## Homo sapiens LTA4H (Leukotriene A-4 hydrolase) [P09960] (entries 1 to 250 of 1251)

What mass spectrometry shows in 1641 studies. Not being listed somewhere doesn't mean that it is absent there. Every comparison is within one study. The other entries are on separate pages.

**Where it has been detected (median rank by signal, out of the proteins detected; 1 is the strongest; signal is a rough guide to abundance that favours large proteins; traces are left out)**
LPS141 cells; rank 33 of 6600 (1 study)
neutrophils; rank 47 of 3100 (4 studies, 24 to 120)
chronic lymphocytic leukemia cells; rank 66 of 3800 (3 studies, 14 to 70)
cultured breast cell line; rank 92 of 6900 (1 study)
intermediate monocytes; rank 82 of 4100 (1 study)
naive B cells; rank 74 of 3300 (2 studies, 49 to 98)
monocytes (Homo sapiens with Zika virus); rank 71 of 2800 (1 study)
blood neutrophils; rank 90 of 3500 (10 studies, middle half 56 to 140)
circulating osteoprogenitor cells; rank 82 of 2900 (1 study)
naive T cells; rank 120 of 5400 (1 study)
monocyte-derived macrophages; rank 110 of 3400 (11 studies, middle half 85 to 400)
intervertebral disc (Homo sapiens with Mycobacterium tuberculosis); rank 70 of 1400 (1 study)
organotypic epidermis; rank 160 of 6700 (1 study)
retinal pigment epithelium; rank 160 of 7100 (1 study)
low-density neutrophils; rank 110 of 3200 (1 study)
pancreatic neuroendocrine neoplasm; rank 170 of 7000 (1 study)
CD4+CCR6+ T cells; rank 150 of 5000 (1 study)
cervical squamous cell carcinoma cells; rank 180 of 6300 (1 study)
A549-hACE2 cells; rank 190 of 6700 (1 study)
iPSC-derived retinal pigment epithelium; rank 200 of 7600 (1 study)
CD34+ hematopoietic stem/progenitor cells; rank 200 of 7000 (1 study)
peripheral blood mononuclear cells; rank 180 of 5900 (5 studies, 19 to 540)
A549-hACE2 cells (Homo sapiens with Severe acute respiratory syndrome coronavirus 2); rank 200 of 6700 (1 study)
cerebral thrombus; rank 56 of 530 (1 study)
SKOV3-IP1 cells; rank 190 of 6300 (1 study)
RERF-LC-KJ cells; rank 140 of 3300 (1 study)
memory T cells; rank 180 of 5500 (1 study)
B cells; rank 130 of 2900 (3 studies, 26 to 280)
urothelial tumor cells; rank 150 of 3700 (1 study)
lymph node perfusate; rank 98 of 1500 (1 study)
monocytes; rank 140 of 2900 (4 studies, 65 to 210)
LM3 cells; rank 190 of 5300 (1 study)
mature monocyte-derived dendritic cells; rank 170 of 3800 (1 study)
lung tumor; rank 190 of 4700 (5 studies, 120 to 340)
LS1034 cells; rank 240 of 7900 (1 study)
monocyte-derived mature dendritic cells (Homo sapiens with Human alphaherpesvirus 1); rank 170 of 3900 (1 study)
epithelium overlying fibroblastic foci; rank 140 of 2500 (1 study)
esophageal epithelium; rank 150 of 2500 (1 study)
mammary xenograft tumor (Homo sapiens with Mus musculus); rank 270 of 8100 (1 study)
metastatic tumor; rank 140 of 2100 (1 study)
kidney tubular epithelial cells; rank 290 of 9200 (1 study)
honeycomb cyst airway; rank 180 of 3500 (1 study)
differentiated neural progenitor cells; rank 240 of 5900 (1 study)
ME-1 cells; rank 240 of 5800 (1 study)
bronchial epithelial cells (Homo sapiens with Severe acute respiratory syndrome-related coronavirus); rank 230 of 5400 (1 study)
articular chondrocytes; rank 260 of 7200 (1 study)
cartilage chondrocytes; rank 170 of 3100 (1 study)
LUHMES cells; rank 220 of 4700 (2 studies, 21 to 410)
OCI-Ly1 cells; rank 280 of 7900 (1 study)
SNU-C5 cells (Homo sapiens with Escherichia coli); rank 300 of 9100 (1 study)
N/TERT keratinocytes; rank 220 of 4700 (1 study)
monocyte-derived mature dendritic cells; rank 200 of 3900 (1 study)
Panc 10.05 cells; rank 240 of 5500 (1 study)
PSN1 cells; rank 310 of 8900 (1 study)
JeKo-1 cells; rank 240 of 5500 (1 study)
Calu-3 cells (Homo sapiens with Severe acute respiratory syndrome coronavirus 2); rank 280 of 7400 (4 studies, 160 to 560)
uterine fluid; rank 160 of 2400 (1 study)
urothelial tumoroids; rank 210 of 3800 (1 study)
monocyte-derived mature dendritic cells (Homo sapiens with Human alphaherpesvirus 2); rank 210 of 3900 (1 study)
mature monocyte-derived dendritic cells (Homo sapiens with human herpesvirus 2); rank 210 of 3800 (1 study)
wound fluid; rank 94 of 750 (1 study)
bronchoalveolar lavage fluid; rank 150 of 1800 (5 studies, 120 to 300)
iPSC-derived microglia; rank 240 of 4800 (4 studies, 120 to 470)
THP-1 macrophages (Homo sapiens with Vaccinia virus); rank 300 of 7200 (1 study)
SNU-423 cells; rank 280 of 6600 (1 study)
OE33 cells; rank 240 of 4600 (2 studies, 180 to 290)
HEK293 Flp-In cells; rank 320 of 8400 (1 study)
intervertebral disc; rank 130 of 1400 (1 study)
Ewing sarcoma xenograft tumors (Homo sapiens with Mus musculus); rank 260 of 5600 (1 study)
A549 cells (Homo sapiens with Simian adenovirus Y25 with Severe acute respiratory syndrome coronavirus 2); rank 280 of 6400 (1 study)
293T cells (Homo sapiens with Severe acute respiratory syndrome coronavirus 2); rank 310 of 7600 (1 study)
HaCaT cells (Homo sapiens with Human alphaherpesvirus 1); rank 270 of 5800 (1 study)
SNU-C5 cells; rank 320 of 8000 (1 study)
placenta barrier model; rank 300 of 7000 (1 study)
KM12SM cells; rank 300 of 6700 (1 study)
white blood cells; rank 170 of 2100 (2 studies, 150 to 180)
bronchial epithelial cells (Homo sapiens with Severe acute respiratory syndrome coronavirus 2); rank 270 of 5400 (1 study)
leukocytes; rank 110 of 880 (1 study)
iris; rank 200 of 2800 (1 study)
osteosarcoma cells; rank 310 of 7100 (1 study)
A431/CCKBR cells; rank 220 of 3500 (1 study)
HPAF-II cells; rank 190 of 2700 (3 studies, 190 to 250)
KM12C cells; rank 310 of 6800 (1 study)
tumor; rank 300 of 6200 (1 study)
macrophages; rank 230 of 3600 (2 studies, 180 to 280)
giant cell tumor of bone cells; rank 320 of 7000 (1 study)
OKF6/TERT1 cells; rank 250 of 4100 (1 study)
hTERT RPE-1 cells; rank 330 of 7100 (3 studies, 280 to 560)
SW480 and SW620 cells; rank 240 of 3700 (1 study)
A549 cells (Homo sapiens with Influenza B virus); rank 290 of 5300 (1 study)
K029A cells; rank 320 of 6600 (1 study)
NALM-6 cells; rank 360 of 8100 (1 study)
prostate cancer organoids; rank 330 of 7100 (1 study)
gingival crevicular fluid (Homo sapiens with microbial community); rank 200 of 2500 (1 study)
enteroids; rank 320 of 6300 (1 study)
blood; rank 120 of 950 (3 studies, 110 to 290)
NCI-H838 cells; rank 230 of 3100 (1 study)
bone marrow plasma cells; rank 280 of 4900 (2 studies, 100 to 470)
stem cell-derived cerebral organoids; rank 300 of 5600 (1 study)
mature monocyte-derived dendritic cells (Homo sapiens with human herpesvirus 1); rank 250 of 3800 (1 study)
intestinal epithelial cell monolayers; rank 300 of 5500 (1 study)
ML-2 cells; rank 310 of 5800 (1 study)
LM2 cells; rank 350 of 7400 (1 study)
AsPC-1 cells; rank 260 of 4000 (3 studies, 260 to 270)
293T cells; rank 300 of 5400 (2 studies, 300 to 310)
CD3+ T cells; rank 230 of 3100 (1 study)
osteoblasts; rank 360 of 7100 (1 study)
MEG-01 cells; rank 360 of 7300 (2 studies, 310 to 420)
stem cell-derived cardiomyocyte aggregates; rank 270 of 4000 (1 study)
monocyte-derived dendritic cells; rank 200 of 2100 (1 study)
H441 cells; rank 370 of 7600 (3 studies, 310 to 920)
ABC-1 cells; rank 250 of 3300 (1 study)
HBEC3-KT cells; rank 290 of 4600 (1 study)
ovarian tumor; rank 370 of 7300 (3 studies, 310 to 630)
internal thoracic artery endothelial cells; rank 240 of 3000 (1 study)
MCF7 and T47D cells; rank 380 of 7400 (1 study)
iPSC-derived neuronal cells; rank 380 of 7600 (1 study)
3D bone model; rank 260 of 3300 (1 study)
AML blasts; rank 340 of 5800 (2 studies, 290 to 380)
microglia; rank 380 of 7200 (1 study)
HCT116 cells; rank 320 of 5100 (34 studies, middle half 250 to 460)
small airway; rank 230 of 2600 (1 study)
RKO cells; rank 320 of 5200 (9 studies, middle half 290 to 390)
LS180 cells; rank 460 of 11000 (1 study)
A549 cells (Homo sapiens with Influenza A virus); rank 370 of 7100 (4 studies, 270 to 1200)
kidney tubulointerstitium; rank 370 of 6800 (1 study)
A549 cells; rank 350 of 6200 (32 studies, middle half 250 to 500)
urothelial cells; rank 390 of 7500 (1 study)
sputum; rank 170 of 1400 (4 studies, 37 to 200)
cancer cell lines; rank 380 of 6900 (2 studies, 220 to 540)
Flp-In T-REx 293 cells; rank 410 of 8300 (1 study)
lung; rank 250 of 3100 (11 studies, middle half 150 to 420)
MUTZ-3 cells; rank 290 of 4200 (1 study)
THP-1 macrophages; rank 260 of 3200 (11 studies, middle half 200 to 520)
nasal epithelium ALI culture; rank 300 of 4300 (1 study)
A549 cells (Homo sapiens with Severe acute respiratory syndrome coronavirus 2); rank 290 of 4100 (4 studies, 210 to 480)
NIH:OVCAR-3 cells; rank 320 of 4900 (1 study)
skin organoid epidermis; rank 390 of 7100 (1 study)
LGG275 astrocytoma cells; rank 340 of 5300 (1 study)
premotor cortex; rank 280 of 3700 (1 study)
ovarian carcinoma; rank 310 of 4400 (1 study)
gingival crevicular fluid; rank 140 of 880 (1 study)
NT2-D1 cells; rank 320 of 4800 (1 study)
urothelial cells (Homo sapiens with BK polyomavirus); rank 400 of 7500 (1 study)
KM12L4a cells; rank 350 of 5600 (1 study)
SET-2 cells; rank 360 of 5900 (1 study)
conventional CD4+ T cells; rank 260 of 3000 (1 study)
colon organoids; rank 270 of 3300 (3 studies, 270 to 980)
Flp-In 293 cells; rank 420 of 7700 (1 study)
mobilized peripheral blood CD34+ cells; rank 440 of 8300 (1 study)
pleura; rank 360 of 5500 (1 study)
trophoblast stem cells; rank 350 of 5200 (2 studies, 140 to 550)
peripheral blood leukemia cells; rank 360 of 5600 (3 studies, 310 to 600)
CHME3 cells; rank 300 of 3800 (1 study)
pancreatic tumor; rank 350 of 5100 (4 studies, 280 to 410)
pancreatic duct-like organoids; rank 350 of 5200 (2 studies, 330 to 370)
nasal secretions; rank 180 of 1400 (1 study)
MEL202 R625G-DEG cells; rank 440 of 7900 (1 study)
HFFF2 cells; rank 400 of 6700 (1 study)
choroid plexus organoids; rank 390 of 6300 (1 study)
A549 cells (Homo sapiens with Human adenovirus C serotype 5); rank 370 of 5600 (1 study)
adrenal medulla; rank 240 of 2400 (1 study)
nasal epithelium ALI culture (Homo sapiens with Severe acute respiratory syndrome coronavirus 2); rank 330 of 4300 (1 study)
HFFF2 cells (Homo sapiens with Human betaherpesvirus 5); rank 410 of 6800 (1 study)
saliva (microbial community with Homo sapiens); rank 170 of 1100 (1 study)
pericytes; rank 410 of 6500 (1 study)
T-REx-293 cells; rank 420 of 7100 (2 studies, 260 to 580)
glioblastoma stem cells; rank 300 of 3400 (1 study)
A549-ACE2 cells (Homo sapiens with Severe acute respiratory syndrome coronavirus 2); rank 380 of 5700 (3 studies, 360 to 600)
NB4 cells; rank 360 of 4900 (2 studies, 44 to 670)
embryonic stem cells; rank 430 of 7100 (6 studies, 120 to 890)
glioma stem cells; rank 430 of 7000 (3 studies, 160 to 710)
embryoid bodies; rank 440 of 7200 (1 study)
A673 cells; rank 390 of 5900 (2 studies, 350 to 440)
HEK293 cells; rank 380 of 5400 (53 studies, middle half 270 to 580)
NCI-H1568 cells; rank 440 of 7200 (1 study)
colorectal cancer organoids; rank 350 of 4600 (4 studies, 230 to 440)
saliva; rank 140 of 750 (12 studies, middle half 91 to 190)
CD4+ T cells; rank 380 of 5200 (4 studies, 230 to 3300)
sonicate fluid; rank 230 of 1900 (2 studies, 220 to 240)
HPAC cells; rank 260 of 2400 (3 studies, 200 to 300)
lung adenocarcinoma; rank 370 of 4800 (2 studies, 250 to 480)
SCC13 cells; rank 350 of 4400 (1 study)
medulloblastoma; rank 470 of 7700 (2 studies, 380 to 550)
fibroblasts (Homo sapiens with human cytomegalovirus); rank 430 of 6600 (1 study)
regulatory T cells; rank 300 of 3100 (1 study)
iPSC-derived astrocytes (Homo sapiens with JC polyomavirus); rank 470 of 7600 (1 study)
SIG-M5 cells; rank 410 of 5800 (1 study)
NT2 cells; rank 420 of 6100 (2 studies, 340 to 510)
cerebellar cortex; rank 210 of 1500 (1 study)
HFFF-TERT fibroblasts (Homo sapiens with Human betaherpesvirus 5); rank 450 of 7000 (2 studies, 400 to 500)
ACHN cells; rank 320 of 3400 (1 study)
HEK293T cells (Homo sapiens with Severe acute respiratory syndrome coronavirus 2); rank 390 of 5200 (1 study)
A1847 cells; rank 360 of 4400 (1 study)
lymphoblastoid cells; rank 330 of 3600 (2 studies, 270 to 380)
PL45 cells; rank 270 of 2500 (1 study)
vertebra; rank 410 of 5700 (1 study)
upper respiratory tract swabs (Homo sapiens with Severe acute respiratory syndrome coronavirus 2); rank 190 of 1200 (1 study)
Patu-T cells; rank 290 of 2800 (1 study)
peripheral blood AML blasts; rank 410 of 5500 (1 study)
SK-MEL-2 cells; rank 450 of 6600 (1 study)
ovarian clear cell carcinoma cells; rank 430 of 6100 (1 study)
MRC-5 cells (Homo sapiens with Simian adenovirus Y25 with Severe acute respiratory syndrome coronavirus 2); rank 430 of 5900 (1 study)
ocular surface; rank 220 of 1600 (1 study)
hESC-derived organoids; rank 470 of 7200 (1 study)
CD34+ bone marrow cells; rank 360 of 4100 (1 study)
HCCLM3 cells; rank 430 of 5800 (1 study)
JHOC-5 cells; rank 470 of 6900 (2 studies, 400 to 530)
LS174T cells; rank 390 of 4700 (2 studies, 370 to 410)
HEK293T cells; rank 410 of 5200 (47 studies, middle half 330 to 540)
ARPE-19 cells; rank 460 of 6600 (2 studies, 410 to 510)
luminal progenitor cells; rank 440 of 5800 (1 study)
induced pluripotent stem cells; rank 480 of 7000 (20 studies, middle half 400 to 680)
SW480 cells; rank 460 of 6500 (9 studies, middle half 280 to 640)
AGS cells; rank 420 of 5300 (3 studies, 370 to 780)
acute myeloid leukemia cells; rank 380 of 4300 (1 study)
synovial membrane; rank 490 of 7000 (1 study)
induced regulatory T cells; rank 350 of 3500 (1 study)
HD-MB03 cells; rank 390 of 4300 (2 studies, 360 to 410)
Ewing sarcoma cells; rank 500 of 7300 (1 study)
metastatic pancreatic ductal adenocarcinoma tumor; rank 490 of 7000 (1 study)
SUM159PT cells; rank 440 of 5600 (5 studies, 290 to 600)
thyroid gland; rank 380 of 4000 (3 studies, 180 to 880)
HEL92.1.7 cells; rank 460 of 5800 (1 study)
TEX cells; rank 490 of 6800 (1 study)
COR-L24 cells; rank 560 of 8500 (1 study)
pericytes (Homo sapiens with Human immunodeficiency virus 1 with Severe acute respiratory syndrome coronavirus 2); rank 500 of 6500 (1 study)
OVSAHO cells; rank 430 of 5000 (1 study)
A549-ACE2 cells; rank 460 of 5700 (3 studies, 360 to 590)
A431 cells; rank 480 of 6200 (4 studies, 340 to 1100)
RD cells (Homo sapiens with Enterovirus A71); rank 320 of 2600 (1 study)
MOLT-4 cells; rank 460 of 5600 (2 studies, 370 to 560)
leukemic stem/progenitor cells; rank 550 of 7800 (1 study)
H1792 cells; rank 330 of 2900 (1 study)
1321N1 cells; rank 650 of 11000 (1 study)
meningioma; rank 250 of 1600 (2 studies, 240 to 260)
H9 embryonic stem cells; rank 420 of 4600 (1 study)
medulloblastoma tumor; rank 570 of 8300 (1 study)
adrenal gland; rank 500 of 6300 (3 studies, 370 to 580)
ileum; rank 370 of 3500 (1 study)
SiHa cells (Homo sapiens with Human papillomavirus type 16); rank 390 of 3900 (1 study)
GSC456 glioblastoma stem cells; rank 530 of 7000 (1 study)
mammary epithelial and breast cancer cell lines; rank 410 of 4300 (1 study)
liver metastasis; rank 530 of 7000 (1 study)
HPNE cells; rank 440 of 4900 (1 study)
colon cancer cells; rank 500 of 6100 (1 study)
cortical organoids; rank 440 of 4900 (4 studies, 340 to 600)
Mono-Mac-6 cells; rank 490 of 6000 (1 study)
SW620 cells; rank 450 of 5000 (6 studies, 300 to 670)
MDA-MB-231-LM2 cells; rank 480 of 5600 (1 study)